E3 ubiquitin-protein ligase DTX3L (Dtx3l), Mus musculus [Q3UIR3]

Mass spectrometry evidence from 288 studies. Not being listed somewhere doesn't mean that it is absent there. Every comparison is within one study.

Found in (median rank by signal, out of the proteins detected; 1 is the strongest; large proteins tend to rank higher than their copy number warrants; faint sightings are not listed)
- colon epithelium (Mus musculus with Citrobacter rodentium)	rank 920 of 6300 (1 study)
- intestinal crypts	rank 840 of 3800 (2 studies, 750 to 930)
- skin fibroblasts	rank 1100 of 5400 (1 study)
- lymph node T cells	rank 1300 of 7000 (1 study)
- Th17 cells	rank 1200 of 6000 (1 study)
- hepatocellular carcinoma tumor	rank 540 of 1100 (1 study)
- lung tumor	rank 1300 of 5500 (1 study)
- pericytes	rank 1200 of 5000 (1 study)
- liver sinusoidal endothelial cells	rank 1400 of 6500 (1 study)
- reticulocytes	rank 810 of 2000 (1 study)
- ileum	rank 1400 of 6100 (1 study)
- colon epithelial cells	rank 1400 of 5800 (4 studies, 860 to 2700)
- cortical thymic epithelial cells	rank 1000 of 2900 (1 study)
- B cells	rank 1800 of 6800 (2 studies, 990 to 2500)
- spinal cord macrophages	rank 2000 of 8400 (1 study)
- preosteoclasts	rank 1600 of 5600 (1 study)
- immortalized bone marrow-derived macrophages	rank 1500 of 4400 (5 studies, 1100 to 3000)
- intestinal epithelial cells	rank 1900 of 7300 (1 study)
- ML-1 cells	rank 1900 of 7000 (1 study)
- colon (Mus musculus with Citrobacter rodentium)	rank 1600 of 4700 (1 study)
- small intestine epithelium	rank 1700 of 4900 (1 study)
- cytotoxic T cells	rank 1900 of 6600 (5 studies, 1500 to 2400)
- preCFU-E bone marrow progenitors	rank 1600 of 4400 (1 study)
- epididymal white adipose tissue	rank 1900 of 6200 (3 studies, 1300 to 3400)
- liver	rank 1800 of 5200 (72 studies, middle half 1500 to 2100)
- bone marrow-derived macrophages	rank 1800 of 5600 (10 studies, middle half 1200 to 1900)
- N9 microglia	rank 2000 of 6300 (1 study)
- colon	rank 1800 of 4400 (8 studies, middle half 1500 to 2100)
- cecum	rank 1800 of 4200 (1 study)
- intestine	rank 2400 of 7600 (3 studies, 1900 to 3100)
- bone marrow inflammatory monocytes	rank 2200 of 6700 (1 study)
- hepatocytes	rank 2300 of 6600 (3 studies, 930 to 2600)
- preMegE bone marrow progenitors	rank 1800 of 4200 (1 study)
- liver endothelial cells	rank 1800 of 4100 (1 study)
- cultured microglia	rank 2400 of 7000 (1 study)
- distal colon	rank 2200 of 6000 (1 study)
- spleen T cells	rank 1700 of 3300 (1 study)
- blood progenitor cells	rank 2600 of 8300 (1 study)
- bone marrow monocytes	rank 1900 of 4100 (1 study)
- proximal colon	rank 2300 of 5900 (1 study)
- blood myeloid cells	rank 2300 of 6000 (1 study)
- CD4+ T cells	rank 2500 of 7100 (7 studies, 1600 to 3800)
- muscle	rank 1700 of 3500 (1 study)
- small intestine	rank 2300 of 6000 (2 studies, 1500 to 3100)
- RAW264.7 cells	rank 2200 of 5500 (2 studies, 2200 to 2300)
- CD8+ T cells	rank 2400 of 6600 (13 studies, middle half 1900 to 2700)
- primary hepatocytes	rank 2100 of 4900 (2 studies, 1900 to 2300)
- cecal submucosal edema	rank 1400 of 2100 (1 study)
- T cells	rank 2500 of 6800 (2 studies)
- natural killer cells	rank 2100 of 4600 (2 studies, 1600 to 2600)
- lung	rank 2500 of 6300 (14 studies, middle half 2200 to 3300)
- jejunum	rank 2700 of 7600 (2 studies, 1700 to 3800)
- large intestine	rank 2700 of 7300 (1 study)
- MutuDC cells	rank 2500 of 6400 (1 study)
- Hoxb8-derived macrophages	rank 2300 of 5100 (2 studies, 1700 to 2800)
- bone marrow-derived dendritic cells (Mus musculus with Murine coronavirus)	rank 1600 of 2600 (1 study)
- thymus	rank 2800 of 7900 (2 studies, 2500 to 3100)
- gonadal adipose tissue	rank 2600 of 6400 (1 study)
- spleen B cells	rank 2500 of 5900 (2 studies, 2400 to 2600)
- Th2 cells	rank 2800 of 7200 (2 studies, 2000 to 3500)
- activated B cells	rank 2900 of 7800 (2 studies, 2800 to 3100)
- spleen	rank 2900 of 7500 (9 studies, middle half 2200 to 3400)
- peritoneal macrophages	rank 2800 of 6800 (1 study)
- splenic red pulp macrophages	rank 2700 of 6400 (1 study)
- lung neutrophils	rank 2200 of 4200 (1 study)
- AML cells	rank 2600 of 5600 (1 study)
- gonadal white adipocytes	rank 3000 of 7600 (1 study)
- LM3 cells	rank 2700 of 5800 (1 study)
- subcutaneous white adipose tissue	rank 3000 of 7100 (2 studies, 2600 to 3400)
- pancreatic islets	rank 3300 of 8500 (2 studies, 2800 to 3800)
- naive CD8+ T cells	rank 2500 of 4700 (2 studies, 2100 to 2800)
- cortical astrocytes	rank 2900 of 6500 (1 study)
- macrophages	rank 2700 of 5500 (2 studies, 2000 to 3300)
- γδT17 cells	rank 2800 of 6100 (1 study)
- brown adipose tissue	rank 3000 of 6600 (2 studies, 1100 to 4800)
- 3T3-L1 adipocytes	rank 2000 of 3000 (1 study)
- fetal liver HSPCs	rank 2200 of 3800 (1 study)
- nucleus pulposus	rank 2400 of 4300 (1 study)
- subcutaneous adipose tissue	rank 2900 of 6200 (2 studies, 2300 to 3600)
- hematopoietic progenitor cells	rank 3000 of 6600 (1 study)
- NSC-34 cells	rank 3000 of 6300 (1 study)
- naive CD4+ T cells	rank 2100 of 3100 (1 study)
- glomerular endothelial cells	rank 2400 of 4000 (1 study)
- visceral adipose tissue	rank 3100 of 6400 (2 studies, 2500 to 3700)
- peritoneal exudate cells	rank 2700 of 4700 (1 study)
- bone marrow-derived dendritic cells	rank 2200 of 3200 (1 study)
- Ba/F3 cells	rank 3000 of 5700 (1 study)
- bone marrow pro/pre-B cells	rank 2600 of 4200 (1 study)
- heart	rank 2900 of 5100 (2 studies, 1900 to 3900)
- peritoneal mast cells	rank 2800 of 4700 (1 study)
- mast cells	rank 3400 of 6600 (1 study)
- activated splenocytes	rank 3000 of 5000 (1 study)
- gastric epithelial cells	rank 2800 of 4400 (1 study)
- alveolar macrophages	rank 2700 of 4000 (1 study)
- lineage-negative bone marrow cells	rank 2700 of 4000 (1 study)
- bone marrow	rank 3700 of 7600 (2 studies, 3000 to 4400)
- glomerulus	rank 3400 of 6200 (2 studies, 2800 to 4000)
- bone marrow neutrophils	rank 2800 of 4200 (1 study)
- microglia	rank 3500 of 6700 (6 studies, 3200 to 4300)
- liver-recruited macrophages	rank 3000 of 4600 (1 study)
- bEnd.3 cells	rank 3200 of 5300 (2 studies, 3200 to 3300)
- brain endothelial cells	rank 3300 of 5500 (3 studies, 2000 to 4500)
- adipose tissue	rank 3600 of 6500 (1 study)
- glomeruli	rank 4500 of 9700 (1 study)
- BV-2 cells	rank 3600 of 6200 (3 studies, 3300 to 4200)
- diaphragm	rank 3600 of 6100 (1 study)
- embryonic stem cells	rank 3600 of 6200 (2 studies, 1700 to 5600)
- fibroblasts	rank 3700 of 6400 (2 studies, 2200 to 5300)
- heart left ventricle	rank 3400 of 5100 (1 study)
- sciatic nerve	rank 3800 of 6700 (2 studies, 3300 to 4400)
- immortalized macrophages	rank 3300 of 4900 (1 study)
- dorsal root ganglion	rank 4500 of 8800 (2 studies, 3500 to 5400)
- activated CD4+ T cells	rank 3300 of 4800 (1 study)
- podocytes	rank 4200 of 7400 (1 study)
- forebrain	rank 4300 of 7600 (1 study)
- IMG microglial cells	rank 4400 of 7700 (2 studies, 3800 to 4900)
- embryonic fibroblasts	rank 4500 of 8200 (3 studies, 3100 to 5400)
- stomach	rank 4500 of 7700 (3 studies, 3800 to 5500)
- kidney	rank 4000 of 5800 (5 studies, 2300 to 5000)
- femur	rank 4100 of 6200 (1 study)
- brain	rank 4000 of 5800 (3 studies, 2800 to 5700)
- thoracic aorta	rank 5000 of 7900 (1 study)
- hepatoma cells	rank 5300 of 8600 (1 study)
- kidney glomerulus	rank 5500 of 8800 (1 study)
- pancreas	rank 5300 of 7900 (1 study)

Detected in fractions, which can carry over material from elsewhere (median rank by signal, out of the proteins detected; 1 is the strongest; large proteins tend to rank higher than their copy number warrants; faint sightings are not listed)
- liver, membranes	rank 180 of 1600 (1 study)
- B16-F10 cells, protein aggregates	rank 330 of 1400 (1 study)
- liver, nuclear extract	rank 990 of 6500 (1 study)
- brain endothelial cells, extracellular vesicles	rank 1100 of 4900 (1 study)
- liver, post-nuclear supernatant	rank 1100 of 3800 (1 study)
- liver, cytoplasm	rank 1800 of 6600 (1 study)

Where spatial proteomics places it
- nucleus	liver

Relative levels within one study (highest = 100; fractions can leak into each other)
- liver 100, kidney 18, brain 14
- cultured microglia 100, microglia 39, BV-2 cells 26
- liver 100, kidney 28, brain 21
- liver 100, subcutaneous white adipose tissue 70, large intestine 69, gonadal adipose tissue 68, down to stomach 31

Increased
- LPS + IL-4 stimulation vs naive, in primary B cells from mouse lymph nodes, activated in culture: 3.1× (n=3)
- LPS and IL-4 (24 h) vs naive, in CD19+ B cells sorted from lymph nodes of adult C57BL/6 mice: 2.1× (n=3)
- anti-CD40 + IL-4 (40 h) vs naive, in B cells purified from lymph nodes of adult C57BL/6 mice: 1.8× (n=3)
- anti-IgM + anti-CD40 + IL-4 (40 h) vs naive, in B cells purified from lymph nodes of adult C57BL/6 mice: 1.8× (n=3)
- anti-IgM + IL-4 (40 h) vs naive, in B cells purified from lymph nodes of adult C57BL/6 mice: 2× (n=3)
- LPS (48 h) vs untreated, wild type, in bone marrow-derived macrophages from mice: 1.7× (n=3)
- LPS vs untreated, in bone marrow-derived macrophages of C57BL/6 mice differentiated in culture with CSF1: 2.3× (n=3)
- LPS (10 ng/ml, 24 h) vs untreated, in bone marrow-derived macrophages differentiated in vitro with M-CSF from C57BL/6J mice: 2.3× (n=4)
- PGN4.9 nanoadjuvant vs no nanoadjuvant, in IL-4-polarised macrophages, in bone marrow-derived macrophages from C57BL/6 mice differentiated in culture with M-CSF: 2.4× (n=3)
- high-fat diet vs normal chow diet, in interscapular brown adipose tissue of mice: 1.4× (n=4)
- T-cadherin siRNA vs control siRNA, in C2C12 mouse myotubes: 1.6× (n=4)
- interferon gamma vs untreated, in cultured Kras-driven mouse cancer cells (PMXS vector control line): 2× (n=3)
- DSS colitis day 10 vs healthy, in decellularized extracellular matrix of colon from mice: 1.9× (n=5)
- DSS colitis day 80 vs healthy, in decellularized extracellular matrix of colon from mice: 1.9× (n=5)
- Citrobacter rodentium infection (14 days) vs uninfected, in epithelial Dhps-deleted mice, in isolated colonic epithelial cells of mice: 2.6× (n=3)
- treated vs untreated, in distal colon of mice: 1.9× (n=8)
- Clpp knockout vs control, both with non-targeting siRNA, in immortalized mouse embryonic fibroblasts: quantified only in CLPP KO (n=3)
- Clpp knockout plus Lonp1 knockdown vs control, in immortalized mouse embryonic fibroblasts: quantified only in CLPP KO + LONP1 KD (n=3)
- 48 h of epiblast-like cell induction vs untreated, in mouse embryonic stem cells (E14TG2a) differentiated towards epiblast-like cells: 1.8× (n=4)
- epiblast-like stem cells (72 h) vs 2iL ground state, in mouse E14Tg2a embryonic stem cells: 1.8× (n=3)
- 48 h vs 0 h, in mouse embryonic stem cell-derived gastruloids: quantified only in 48 h (n=3)
- 72 h vs 0 h, in mouse embryonic stem cell-derived gastruloids: quantified only in 72 h (n=3)
- day 4 neutrophils vs day 0 progenitors, control cells, in neutrophils differentiated from mouse Hoxb8 cells for 4 days vs mouse Hoxb8 cell-derived progenitors, before differentiation: 2× (n=3)
- LPS (24 h) vs untreated, in wild type cells, in immortalized adult-derived mouse microglial (IMG) cells: 2.7× (n=3)
- LPS (24 h) vs untreated, in Kdm5b knockout cells, in immortalized adult-derived mouse microglial (IMG) cells: 2.1× (n=3)
- Pam3CSK4 priming then transfected Kdo2-lipid A vs untreated, in immortalized bone-marrow-derived macrophages from mice: 1.5× (n=3)
- LPS (6 h) vs untreated, in MARCKS knockout cells, in immortalized mouse macrophages with CRISPR MARCKS knockout: 1.7× (n=3)
- wild-type Citrobacter rodentium infection vs uninfected, in intestinal epithelial cells isolated from the colon of mice: 1.6× (n=2)
- differentiated enterocyte-like state (Wnt inhibition with IWP-2) vs crypt-like state (Wnt stimulation with CHIR99021), in mini-gut organoids grown from mouse Lgr5+ intestinal stem cells in Matrigel: 2.3× (n=3)
- differentiated (Wnt inhibition, IWP-2) vs crypt-like (Wnt stimulation, CHIR99021), in mini-gut organoids grown in Matrigel from mouse Lgr5+ intestinal stem cells: 2.2× (n=3)
- Mycobacterium tuberculosis infection (MOI 5, 24 h) vs uninfected, in J774.2 mouse macrophage cells: 1.5× (n=3)
- sepsis-associated acute kidney injury vs sepsis without kidney injury, both 24 h after LPS, in kidney of adult male C57BL/6 mice: 2.3× (n=6)
- liver-specific Uox knockout vs control, in kidney of mice with hepatocyte-specific Uox deletion and control mice: 1.7× (n=6)
- HPRT1 DsiRNA lipid nanoparticles vs no lipid nanoparticles, wild type, in liver of mice: 2.2× (n=3)
- hepatocyte-specific Atg7 knockout vs control, in cytoplasmic fraction of livers from 3-month-old C57BL/6 mice: 2.3×
- LPS vs saline control, in lung of adult male C57BL/6 mice: 1.8× (n=3)
- 32 °C vs 37 °C, both in 350 mOsm/l medium, in quiescent primary lung fibroblasts from mice, grown to confluence in culture: 1.3× (n=2)
- Neisseria OMVs (50 µg/mL, 24 h) vs PBS, in mouse macrophages in culture: 5.1× (n=3)
- LPS (100 ng/ml, 24 h) vs untrained, in macrophages differentiated in culture from mouse Hoxb8 progenitors with M-CSF: 4.7× (n=4)
- poly(I:C) (10 µg/ml, 24 h) vs untrained, in macrophages differentiated in culture from mouse Hoxb8 progenitors with M-CSF: 5.2× (n=4)
- tirapazamine-resistant subline (kept in 5 µM tirapazamine) vs parental line, in mouse MH22a hepatoma cells: 1.4× (n=3)
- CpG vs mock, in MutuDC dendritic cell line from mouse: 2.5× (n=3)
- cerulein-induced acute pancreatitis vs sham, in pancreas of mice: 1.6× (n=6)
- treated vs untreated, in proximal colon of mice: 1.6× (n=8)
- IFN-γ and LPS (24 h) vs untreated, in mouse RAW264.7 macrophage cell line: 2.9× (n=3, technical repeats)
- IFN-γ activation vs resting, in phagosomes isolated from RAW264.7 mouse macrophages: 19× (n=3)
- LPS vs untreated, in ROSA control knockout cells, in RAW264.7-Dox-Cas9 mouse macrophage cells with Cas9 induced by doxycycline: 3.4× (n=3)
- 4 weeks vs 1 week of age, in spleen of C57BL/6J mice: 1.6× (n=10)

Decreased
- LPS plus dexamethasone vs LPS alone (24 h), in bone marrow-derived macrophages differentiated in vitro with M-CSF from C57BL/6J mice: 2.4× (n=4)
- 2i + LIF medium vs serum + LIF medium, in 46C mouse embryonic stem cells: 1.7× (n=2)
- 96 h vs 0 h, in mouse embryonic stem cell-derived gastruloids: quantified only in 0 h (n=3)
- 120 h vs 0 h, in mouse embryonic stem cell-derived gastruloids: quantified only in 0 h (n=3)
- medium from Atg7 knockout adipocytes vs medium from wild type adipocytes, both on high-fat diet, in medium conditioned for 24 h by gonadal white adipose tissue adipocytes from high-fat-diet-fed mice: 1.5× (n=4)
- 6-AN/Cys@ZIF-8 (24 h) vs untreated, in mouse Hepa1-6 hepatoma cells: 2.2× (n=4)
- hypoxia (10% O2) 48 h vs normoxia, in mouse HL-1 cardiomyocyte cells: 5.9× (n=3)
- CCDC134 knockout vs control sgRen, in Hoxb8-immortalized myeloid progenitors from C57BL/6 mice differentiated into macrophages in culture: 1.5× (n=4)
- extracellular lipid IVa vs extracellular Kdo2-lipid A (1 ng/mL, 24 h), in immortalized bone-marrow-derived macrophages from mice: 1.9× (n=3)
- Apc/Smad4 intestinal cancer cachexia vs wild-type littermates, females, in liver of C57BL/6N-background mice: 1.5× (n=2)
- liver-specific Lonp1 knockout vs wild type, in liver of mice: 2.2× (n=3)
- Adh5 knockout vs wild type, both bleomycin-treated, in lung of adult C57BL/6J mice: 2.1× (n=3)
- Ube2h conditional knockout (Vav1-Cre) vs wild type, in sorted blood reticulocytes of mice: 1.8× (n=3)
- corneal abrasion (18 h) vs basal, in Pax6+/+ mice, in tears of adult female mice: 2.1× (n=5)
- corneal abrasion (18 h) vs basal, in Pax6+/- mutant mice, in tears of adult female mice: 2.1× (n=5)

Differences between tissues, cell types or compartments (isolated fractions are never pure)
- distal vs proximal colon epithelium, in Mus musculus: 1.8× lower (n=4)
- kidney vs liver, ZT4, in Mus musculus nuclear extract: 14× lower (n=3)
- kidney vs liver, ZT7, in Mus musculus nuclear extract: 13× lower (n=3)
- kidney vs liver, ZT10, in Mus musculus nuclear extract: 12× lower (n=3)
- Lgr5-high cells vs Lgr5-low cells, in Mus musculus: 1.6× lower (n=12)
- liver vs brain, in Mus musculus: 6.9× higher (n=2)
- liver vs brain, in Mus musculus: 4.6× higher (n=2)
- lung vs liver, ZT7, in Mus musculus nuclear extract: 5.5× lower (n=3)
- lung vs liver, ZT10, in Mus musculus nuclear extract: 2.8× lower (n=3)
- mesangial cells vs endothelial cells, in Mus musculus: 2.2× lower (n=5)
- pDC vs cDC2, in Mus musculus: 1.6× lower (n=4)
- thymus vs spleen, in Mus musculus: quantified only in spleen (n=3)

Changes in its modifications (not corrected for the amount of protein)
- S4 phosphorylation (Q3UIR3): dexamethasone vs untreated, both insulin-stimulated, in mouse 3T3-L1 adipocytes differentiated in culture: 2× lower (n=4)
- S4 phosphorylation (Q3UIR3): TNF vs untreated, both insulin-stimulated, in mouse 3T3-L1 adipocytes differentiated in culture: 2.3× higher (n=4)
- S4 phosphorylation (Q3UIR3): antimycin A vs untreated, both insulin-stimulated, in mouse 3T3-L1 adipocytes differentiated in culture: 1.5× lower (n=4)
- S4 phosphorylation (Q3UIR3): dexamethasone vs untreated, both unstimulated, in mouse 3T3-L1 adipocytes differentiated in culture: 2.7× lower (n=4)
- S4 phosphorylation (Q3UIR3): JAK2 V617F vs wild-type JAK2, both untreated, in mouse Ba/F3 pro-B cells expressing JAK2: 1.6× higher (n=4)
- S558 phosphorylation (Q3UIR3): JAK2 V617F vs wild-type JAK2, both untreated, in mouse Ba/F3 pro-B cells expressing JAK2: quantified only in V617F untreated (n=4)
- S558 phosphorylation (Q3UIR3): pilocarpine-induced status epilepticus vs mock treatment, both 24 h after, diazepam given to both, in hippocampus of adult male C57BL/6N mice: 1.4× higher (n=4)
- S9 phosphorylation (Q3UIR3): dexamethasone vs untreated, both insulin-stimulated, in mouse 3T3-L1 adipocytes differentiated in culture: 2.1× lower (n=4)
- S9 phosphorylation (Q3UIR3): TNF vs untreated, both insulin-stimulated, in mouse 3T3-L1 adipocytes differentiated in culture: 2.8× higher (n=4)
- S9 phosphorylation (Q3UIR3): dexamethasone vs untreated, both unstimulated, in mouse 3T3-L1 adipocytes differentiated in culture: 2.3× lower (n=4)
- S9 phosphorylation (Q3UIR3): JAK2 V617F vs wild-type JAK2, both untreated, in mouse Ba/F3 pro-B cells expressing JAK2: 1.5× higher (n=4)
- S9 phosphorylation (Q3UIR3): quizartinib (24 h) vs untreated, in mouse Ba/F3 cells expressing FLT3-ITD with the insertion in the juxtamembrane domain: 1.7× higher (n=4)